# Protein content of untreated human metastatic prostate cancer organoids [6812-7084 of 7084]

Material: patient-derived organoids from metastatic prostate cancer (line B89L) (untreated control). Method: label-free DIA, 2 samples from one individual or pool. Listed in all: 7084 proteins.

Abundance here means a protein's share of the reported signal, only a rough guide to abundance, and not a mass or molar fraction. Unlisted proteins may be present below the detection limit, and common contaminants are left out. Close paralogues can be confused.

Gene,Accession,Protein,Amount (ppm),Seen in
ABHD2,P08910,Monoacylglycerol lipase ABHD2,1.8,2/2
HIGD1A,Q9Y241,"HIG1 domain family member 1A, mitochondrial",1.8,2/2
FHIP1A,Q05DH4,FHF complex subunit HOOK-interacting protein 1A,1.8,2/2
DDX60L,Q5H9U9,Probable ATP-dependent RNA helicase DDX60-like,1.8,2/2
WWP1,Q9H0M0,NEDD4-like E3 ubiquitin-protein ligase WWP1,1.8,2/2
ARHGEF28,Q8N1W1,Rho guanine nucleotide exchange factor 28,1.8,2/2
PODXL,O00592,Podocalyxin,1.8,2/2
POGLUT2,Q6UW63,Protein O-glucosyltransferase 2,1.8,2/2
TADA1,Q96BN2,Transcriptional adapter 1,1.8,2/2
SDC2,P34741,Syndecan-2,1.8,1/2
SNAP47,Q5SQN1,Synaptosomal-associated protein 47,1.8,2/2
ORC1,Q13415,Origin recognition complex subunit 1,1.7,2/2
PLA2G6,O60733,85/88 kDa calcium-independent phospholipase A2,1.7,2/2
ENGASE,Q8NFI3,Cytosolic endo-beta-N-acetylglucosaminidase,1.7,2/2
NAB1,Q13506,NGFI-A-binding protein 1,1.7,2/2
GEMIN8,Q9NWZ8,Gem-associated protein 8,1.7,1/2
ZWILCH,Q9H900,Protein zwilch homolog,1.7,2/2
HSPBAP1,Q96EW2,HSPB1-associated protein 1,1.7,2/2
CERCAM,Q5T4B2,Inactive glycosyltransferase 25 family member 3,1.7,1/2
DYNC2I1,Q8WVS4,Cytoplasmic dynein 2 intermediate chain 1,1.7,1/2
KHK,P50053,Ketohexokinase,1.7,1/2
RBKS,Q9H477,Ribokinase,1.7,2/2
TYMP,P19971,Thymidine phosphorylase,1.7,1/2
SPTSSB,Q8NFR3,Serine palmitoyltransferase small subunit B,1.7,2/2
TIMELESS,Q9UNS1,Protein timeless homolog,1.7,2/2
MFSD9,Q8NBP5,Major facilitator superfamily domain-containing protein 9,1.7,2/2
ZFC3H1,O60293,Zinc finger C3H1 domain-containing protein,1.7,2/2
DNAJB9,Q9UBS3,DnaJ homolog subfamily B member 9,1.7,2/2
COCH,O43405,Cochlin,1.7,1/2
LMF1,Q96S06,Lipase maturation factor 1,1.7,2/2
QSER1,Q2KHR3,Glutamine and serine-rich protein 1,1.7,2/2
C7orf25,Q9BPX7,UPF0415 protein C7orf25,1.7,2/2
NUF2,Q9BZD4,Kinetochore protein Nuf2,1.7,2/2
S100A16,Q96FQ6,Protein S100-A16,1.7,2/2
TMEM177,Q53S58,Transmembrane protein 177,1.6,2/2
BMPER,Q8N8U9,BMP-binding endothelial regulator protein,1.6,2/2
CCDC85C,A6NKD9,Coiled-coil domain-containing protein 85C,1.6,1/2
TMTC2,Q8N394,Protein O-mannosyl-transferase TMTC2,1.6,1/2
TADA2B,Q86TJ2,Transcriptional adapter 2-beta,1.6,2/2
TIMP3,P35625,Metalloproteinase inhibitor 3,1.6,1/2
DROSHA,Q9NRR4,Ribonuclease 3,1.6,1/2
ZNF281,Q9Y2X9,Zinc finger protein 281,1.6,2/2
TTF2,Q9UNY4,Transcription termination factor 2,1.6,2/2
FBH1,Q8NFZ0,F-box DNA helicase 1,1.6,2/2
JMJD1C,Q15652,Probable JmjC domain-containing histone demethylation protein 2C,1.6,2/2
BTN3A3,O00478,Butyrophilin subfamily 3 member A3,1.6,2/2
NPC1L1,Q9UHC9,NPC1-like intracellular cholesterol transporter 1,1.6,1/2
WDR76,Q9H967,WD repeat-containing protein 76,1.6,2/2
ALG14,Q96F25,UDP-N-acetylglucosamine transferase subunit ALG14,1.6,2/2
PLXNA1,Q9UIW2,Plexin-A1,1.6,1/2
NCAPG2,Q86XI2,Condensin-2 complex subunit G2,1.6,1/2
AGGF1,Q8N302,Angiogenic factor with G patch and FHA domains 1,1.5,1/2
PACSIN1,Q9BY11,Protein kinase C and casein kinase substrate in neurons protein 1,1.5,2/2
N4BP2L2,Q92802,NEDD4-binding protein 2-like 2,1.5,2/2
MTNAP1,Q9BSJ5,Mitochondrial nucleoid-associated protein 1,1.5,2/2
AVEN,Q9NQS1,Cell death regulator Aven,1.5,2/2
ALDH1L2,Q3SY69,Mitochondrial 10-formyltetrahydrofolate dehydrogenase,1.5,1/2
BARD1,Q99728,BRCA1-associated RING domain protein 1,1.5,2/2
KNL1,Q8NG31,Outer kinetochore KNL1 complex subunit KNL1,1.5,2/2
TAF6L,Q9Y6J9,TAF6-like RNA polymerase II p300/CBP-associated factor-associated factor 65 kDa subunit 6L,1.5,2/2
SERPINI1,Q99574,Neuroserpin,1.5,1/2
TRPM7,Q96QT4,Transient receptor potential cation channel subfamily M member 7,1.5,1/2
USP12,O75317,Ubiquitin carboxyl-terminal hydrolase 12,1.5,2/2
C2CD2,Q9Y426,C2 domain-containing protein 2,1.5,1/2
NSMAF,Q92636,Protein FAN,1.5,1/2
KAT14,Q9H8E8,Cysteine-rich protein 2-binding protein,1.5,2/2
RNPC3,Q96LT9,RNA-binding region-containing protein 3,1.5,2/2
PACC1,Q9H813,Proton-activated chloride channel,1.5,2/2
DIS3L,Q8TF46,DIS3-like exonuclease 1,1.5,2/2
CCDC97,Q96F63,Coiled-coil domain-containing protein 97,1.5,2/2
HS6ST1,O60243,Heparan-sulfate 6-O-sulfotransferase 1,1.5,1/2
APBB2,Q92870,Amyloid beta precursor protein binding family B member 2,1.5,1/2
SLC45A3,Q96JT2,Solute carrier family 45 member 3,1.5,2/2
GLS2,Q9UI32,"Glutaminase liver isoform, mitochondrial",1.5,2/2
MALSU1,Q96EH3,Mitochondrial assembly of ribosomal large subunit protein 1,1.5,2/2
GLRX2,Q9NS18,"Glutaredoxin-2, mitochondrial",1.5,2/2
JMJD8,Q96S16,JmjC domain-containing protein 8,1.5,2/2
CKS2,P33552,Cyclin-dependent kinases regulatory subunit 2,1.5,1/2
ADPRH,P54922,ADP-ribosylhydrolase ARH1,1.4,2/2
TNFRSF11A,Q9Y6Q6,Tumor necrosis factor receptor superfamily member 11A,1.4,2/2
RNFT1,Q5M7Z0,E3 ubiquitin-protein ligase RNFT1,1.4,2/2
CASP10,Q92851,Caspase-10,1.4,2/2
DVL1,O14640,Segment polarity protein dishevelled homolog DVL-1,1.4,1/2
CHRD,Q9H2X0,Chordin,1.4,2/2
TNIP1,Q15025,TNFAIP3-interacting protein 1,1.4,2/2
BIN1,O00499,Myc box-dependent-interacting protein 1,1.4,2/2
CASKIN2,Q8WXE0,Caskin-2,1.4,1/2
USP46,P62068,Ubiquitin carboxyl-terminal hydrolase 46,1.4,2/2
NR2C1,P13056,Nuclear receptor subfamily 2 group C member 1,1.4,1/2
OSBPL5,Q9H0X9,Oxysterol-binding protein-related protein 5,1.4,1/2
TMEM184B,Q9Y519,Transmembrane protein 184B,1.4,2/2
BOD1,Q96IK1,Biorientation of chromosomes in cell division protein 1,1.4,2/2
SLC5A1,P13866,Sodium/glucose cotransporter 1,1.4,1/2
MSN,P26038,Moesin,1.4,1/2
GDA,Q9Y2T3,Guanine deaminase,1.4,1/2
CHPT1,Q8WUD6,Cholinephosphotransferase 1,1.4,2/2
TANC2,Q9HCD6,Protein TANC2,1.4,2/2
RAD54L2,Q9Y4B4,Helicase ARIP4,1.3,1/2
VWA5B2,Q8N398,von Willebrand factor A domain-containing protein 5B2,1.3,2/2
HGSNAT,Q68CP4,Heparan-alpha-glucosaminide N-acetyltransferase,1.3,1/2
SECISBP2,Q96T21,Selenocysteine insertion sequence-binding protein 2,1.3,2/2
DAB2IP,Q5VWQ8,Disabled homolog 2-interacting protein,1.3,1/2
ACTR8,Q9H981,Actin-related protein 8,1.3,2/2
SLC25A51,Q9H1U9,Mitochondrial nicotinamide adenine dinucleotide transporter SLC25A51,1.2,1/2
GBP4,Q96PP9,Guanylate-binding protein 4,1.2,2/2
TMEM59,Q9BXS4,Transmembrane protein 59,1.2,2/2
RILPL1,Q5EBL4,RILP-like protein 1,1.2,1/2
C18orf21,Q32NC0,UPF0711 protein C18orf21,1.2,2/2
PIAS3,Q9Y6X2,E3 SUMO-protein ligase PIAS3,1.2,1/2
CCND3,P30281,G1/S-specific cyclin-D3,1.2,2/2
KCTD10,Q9H3F6,BTB/POZ domain-containing adapter for CUL3-mediated RhoA degradation protein 3,1.2,2/2
QKI,Q96PU8,KH domain-containing RNA-binding protein QKI,1.2,1/2
SIDT2,Q8NBJ9,SID1 transmembrane family member 2,1.2,1/2
FAM76B,Q5HYJ3,Protein FAM76B,1.2,2/2
ITM2C,Q9NQX7,Integral membrane protein 2C,1.2,2/2
PRR14L,Q5THK1,Protein PRR14L,1.2,2/2
GPATCH11,Q8N954,G patch domain-containing protein 11,1.2,1/2
ZNF93,P35789,Zinc finger protein 93,1.2,2/2
FAM83D,Q9H4H8,Protein FAM83D,1.2,1/2
TRAF5,O00463,TNF receptor-associated factor 5,1.1,1/2
IFRD1,O00458,Interferon-related developmental regulator 1,1.1,2/2
SIPA1,Q96FS4,Signal-induced proliferation-associated protein 1,1.1,1/2
LAMA3,Q16787,Laminin subunit alpha-3,1.1,1/2
LMO4,P61968,LIM domain transcription factor LMO4,1.1,1/2
SH3KBP1,Q96B97,SH3 domain-containing kinase-binding protein 1,1.1,1/2
SLC2A12,Q8TD20,"Solute carrier family 2, facilitated glucose transporter member 12",1.1,2/2
ZNF30/ZFP82/ZNF461/…,P17039,Zinc finger protein 30,1.1,2/2
CDK14,O94921,Cyclin-dependent kinase 14,1.1,2/2
DDX55,Q8NHQ9,ATP-dependent RNA helicase DDX55,1.1,1/2
DDX12P,Q92771,Putative ATP-dependent DNA helicase DDX12,1.1,1/2
LRP11,Q86VZ4,Low-density lipoprotein receptor-related protein 11,1.1,2/2
MKNK2,Q9HBH9,MAP kinase-interacting serine/threonine-protein kinase 2,1.1,1/2
PIP4P2,Q8N4L2,"Type 2 phosphatidylinositol 4,5-bisphosphate 4-phosphatase",1.1,1/2
HES1,Q14469,Transcription factor HES-1,1.1,2/2
RASSF2,P50749,Ras association domain-containing protein 2,1.1,1/2
EIF4E3,Q8N5X7,Eukaryotic translation initiation factor 4E type 3,1.1,2/2
EHBP1L1,Q8N3D4,EH domain-binding protein 1-like protein 1,1.1,2/2
FAM171A1,Q5VUB5,Protein FAM171A1,1.1,2/2
FRA10AC1,Q70Z53,Protein FRA10AC1,1.1,1/2
SLC39A14,Q15043,Metal cation symporter ZIP14,1,2/2
RASEF,Q8IZ41,Ras and EF-hand domain-containing protein,1,1/2
KBTBD7,Q8WVZ9,Kelch repeat and BTB domain-containing protein 7,1,1/2
USP20,Q9Y2K6,Ubiquitin carboxyl-terminal hydrolase 20,1,2/2
MINDY2,Q8NBR6,Ubiquitin carboxyl-terminal hydrolase MINDY-2,1,2/2
TTC7A,Q9ULT0,Tetratricopeptide repeat protein 7A,1,2/2
ZNF460,Q14592,Zinc finger protein 460,1,2/2
TOPBP1,Q92547,DNA topoisomerase 2-binding protein 1,1,2/2
ZNF43,P17038,Zinc finger protein 43,1,1/2
CREB3L4,Q8TEY5,Cyclic AMP-responsive element-binding protein 3-like protein 4,1,2/2
RRP36,Q96EU6,Ribosomal RNA processing protein 36 homolog,0.99,1/2
NEDD9,Q14511,Enhancer of filamentation 1,0.98,2/2
CPNE2,Q96FN4,Copine-2,0.97,1/2
SS18L1,O75177,Calcium-responsive transactivator,0.97,2/2
S100A9,P06702,Protein S100-A9,0.94,1/2
HACE1,Q8IYU2,E3 ubiquitin-protein ligase HACE1,0.92,1/2
SACS,Q9NZJ4,Sacsin,0.92,1/2
AFG2B,Q9BVQ7,ATPase family gene 2 protein homolog B,0.91,1/2
DTWD2,Q8NBA8,tRNA-uridine aminocarboxypropyltransferase 2,0.91,1/2
SNX19,Q92543,Sorting nexin-19,0.91,1/2
C3orf33,Q6P1S2,Protein C3orf33,0.9,2/2
ZGPAT,Q8N5A5,Zinc finger CCCH-type with G patch domain-containing protein,0.9,1/2
LDHC,P07864,L-lactate dehydrogenase C chain,0.89,2/2
P3H4,Q92791,Endoplasmic reticulum protein SC65,0.89,1/2
TBC1D22B,Q9NU19,TBC1 domain family member 22B,0.89,1/2
SMTN,P53814,Smoothelin,0.89,1/2
PLAAT3,P53816,Phospholipase A and acyltransferase 3,0.88,2/2
LRP2,P98164,Low-density lipoprotein receptor-related protein 2,0.88,1/2
RP9,Q8TA86,Retinitis pigmentosa 9 protein,0.87,1/2
RFXAP,O00287,Regulatory factor X-associated protein,0.87,1/2
VSNL1,P62760,Visinin-like protein 1,0.86,1/2
C15orf61,A6NNL5,Uncharacterized protein C15orf61,0.86,1/2
DGCR8,Q8WYQ5,Microprocessor complex subunit DGCR8,0.85,1/2
SNX21,Q969T3,Sorting nexin-21,0.84,1/2
ASS1,P00966,Argininosuccinate synthase,0.83,1/2
ULK1,O75385,Serine/threonine-protein kinase ULK1,0.82,1/2
SEMA3E,O15041,Semaphorin-3E,0.8,1/2
CNOT8,Q9UFF9,CCR4-NOT transcription complex subunit 8,0.8,1/2
RTTN,Q86VV8,Rotatin,0.8,1/2
SULT1A1,P50225,Sulfotransferase 1A1,0.79,1/2
SLC20A2,Q08357,Sodium-dependent phosphate transporter 2,0.78,2/2
KAT2B,Q92831,Histone acetyltransferase KAT2B,0.78,1/2
REEP4,Q9H6H4,Receptor expression-enhancing protein 4,0.78,1/2
SLITRK6,Q9H5Y7,SLIT and NTRK-like protein 6,0.78,1/2
SIDT1,Q9NXL6,SID1 transmembrane family member 1,0.78,2/2
CCNDBP1,O95273,Cyclin-D1-binding protein 1,0.77,1/2
IFI44L,Q53G44,Interferon-induced protein 44-like,0.76,1/2
KLHL25,Q9H0H3,Kelch-like protein 25,0.75,1/2
KLHDC10,Q6PID8,Kelch domain-containing protein 10,0.75,1/2
ZNHIT6,Q9NWK9,Box C/D snoRNA protein 1,0.74,1/2
ATXN7,O15265,Ataxin-7,0.74,1/2
TRAF3IP1,Q8TDR0,TRAF3-interacting protein 1,0.73,1/2
SHCBP1,Q8NEM2,SHC SH2 domain-binding protein 1,0.72,1/2
KLHL9,Q9P2J3,Kelch-like protein 9,0.71,1/2
ITPRIP,Q8IWB1,"Inositol 1,4,5-trisphosphate receptor-interacting protein",0.71,1/2
KDM2B,Q8NHM5,Lysine-specific demethylase 2B,0.7,1/2
LIFR,P42702,Leukemia inhibitory factor receptor,0.7,1/2
UBE2E2,Q96LR5,Ubiquitin-conjugating enzyme E2 E2,0.68,1/2
MST1R,Q04912,Macrophage-stimulating protein receptor,0.68,1/2
ULK4,Q96C45,Serine/threonine-protein kinase ULK4,0.68,1/2
CENPM,Q9NSP4,Centromere protein M,0.67,1/2
TMEM132A,Q24JP5,Transmembrane protein 132A,0.66,1/2
SAP30L,Q9HAJ7,Histone deacetylase complex subunit SAP30L,0.66,1/2
ZNF595,Q8IYB9,Zinc finger protein 595,0.65,1/2
SENP2,Q9HC62,Sentrin-specific protease 2,0.65,1/2
CDC42EP4,Q9H3Q1,Cdc42 effector protein 4,0.65,1/2
GIMAP2,Q9UG22,GTPase IMAP family member 2,0.64,1/2
PXK,Q7Z7A4,PX domain-containing protein kinase-like protein,0.64,1/2
GRIP1,Q9Y3R0,Glutamate receptor-interacting protein 1,0.64,1/2
EPN3,Q9H201,Epsin-3,0.64,1/2
SETD9,Q8NE22,SET domain-containing protein 9,0.64,1/2
TNFSF10,P50591,Tumor necrosis factor ligand superfamily member 10,0.63,1/2
PRKCH,P24723,Protein kinase C eta type,0.62,1/2
DNASE1,P24855,Deoxyribonuclease-1,0.61,1/2
PRKCE,Q02156,Protein kinase C epsilon type,0.61,2/2
BCORL1,Q5H9F3,BCL-6 corepressor-like protein 1,0.59,1/2
OSMR,Q99650,Oncostatin-M-specific receptor subunit beta,0.59,1/2
SLC26A11,Q86WA9,Sodium-independent sulfate anion transporter,0.59,1/2
PCNX3,Q9H6A9,Pecanex-like protein 3,0.56,1/2
PLA2G2A,P14555,"Phospholipase A2, membrane associated",0.56,1/2
SEMA3B,Q13214,Semaphorin-3B,0.54,1/2
CUL9,Q8IWT3,Cullin-9,0.54,1/2
FSTL3,O95633,Follistatin-related protein 3,0.54,1/2
TMSB10,P63313,Thymosin beta-10,0.53,1/2
MLLT6,P55198,Protein AF-17,0.52,1/2
GTF3A,Q92664,Transcription factor IIIA,0.52,1/2
ARHGEF26,Q96DR7,Rho guanine nucleotide exchange factor 26,0.51,1/2
HSD17B6,O14756,17-beta-hydroxysteroid dehydrogenase type 6,0.51,1/2
PASK,Q96RG2,PAS domain-containing serine/threonine-protein kinase,0.51,1/2
LYST,Q99698,Lysosomal-trafficking regulator,0.5,1/2
TRIM59,Q8IWR1,Tripartite motif-containing protein 59,0.5,1/2
PLCB1,Q9NQ66,"1-phosphatidylinositol 4,5-bisphosphate phosphodiesterase beta-1",0.49,1/2
GMNN,O75496,Geminin,0.49,1/2
TSEN2,Q8NCE0,tRNA-splicing endonuclease subunit Sen2,0.48,1/2
BRCA1,P38398,Breast cancer type 1 susceptibility protein,0.48,1/2
CAPN15,O75808,Calpain-15,0.48,2/2
MACIR,Q96GV9,Macrophage immunometabolism regulator,0.47,1/2
ALG1L2,C9J202,Putative glycosyltransferase ALG1L2,0.44,1/2
INCENP,Q9NQS7,Inner centromere protein,0.4,1/2
RHBDF2,Q6PJF5,Inactive rhomboid protein 2,0.4,1/2
NEPRO,Q6NW34,Nucleolus and neural progenitor protein,0.39,1/2
OASL,Q15646,2'-5'-oligoadenylate synthase-like protein,0.39,1/2
VMA22,Q96NT0,Vacuolar ATPase assembly protein VMA22,0.38,1/2
PTOV1,Q86YD1,Prostate tumor-overexpressed gene 1 protein,0.38,2/2
DHX58,Q96C10,ATP-dependent RNA helicase DHX58,0.37,1/2
NR4A1,P22736,Nuclear receptor subfamily 4immunitygroup A member 1,0.37,1/2
CASKIN1,Q8WXD9,Caskin-1,0.37,1/2
ALPK3,Q96L96,Alpha-protein kinase 3,0.37,1/2
MTF1,Q14872,Metal regulatory transcription factor 1,0.36,1/2
KIT,P10721,Mast/stem cell growth factor receptor Kit,0.35,1/2
TMEM161B,Q8NDZ6,Transmembrane protein 161B,0.35,1/2
TMEM19,Q96HH6,Transmembrane protein 19,0.35,1/2
LGALS9,O00182,Galectin-9,0.34,1/2
L1RE1,Q9UN81,LINE-1 retrotransposable element ORF1 protein,0.33,1/2
AFAP1L2,Q8N4X5,Actin filament-associated protein 1-like 2,0.33,1/2
FAM221A,A4D161,Protein FAM221A,0.32,1/2
SPICE1,Q8N0Z3,Spindle and centriole-associated protein 1,0.32,1/2
ZNF668,Q96K58,Zinc finger protein 668,0.31,1/2
MLLT3,P42568,Protein AF-9,0.31,1/2
CLIP2,Q9UDT6,CAP-Gly domain-containing linker protein 2,0.29,1/2
PPFIA3,O75145,Liprin-alpha-3,0.29,1/2
STON1,Q9Y6Q2,Stonin-1,0.28,1/2
NSUN3,Q9H649,"tRNA (cytosine(34)-C(5))-methyltransferase, mitochondrial",0.26,1/2
FASTK,Q14296,Fas-activated serine/threonine kinase,0.25,1/2
CCN3,P48745,CCN family member 3,0.24,1/2
CEP55,Q53EZ4,Centrosomal protein of 55 kDa,0.22,1/2
ZBTB18,Q99592,Zinc finger and BTB domain-containing protein 18,0.2,1/2
ADM,P35318,Pro-adrenomedullin,0.19,1/2
PWWP3A,Q2TAK8,PWWP domain-containing DNA repair factor 3A,0.16,1/2
SIAH2,O43255,E3 ubiquitin-protein ligase SIAH2,0.16,1/2
CDC20,Q12834,Cell division cycle protein 20 homolog,0.15,1/2
PSCA,O43653,Prostate stem cell antigen,0.15,1/2
MOCOS,Q96EN8,Molybdenum cofactor sulfurase,0.11,1/2
SLX4IP,Q5VYV7,Protein SLX4IP,0.085,1/2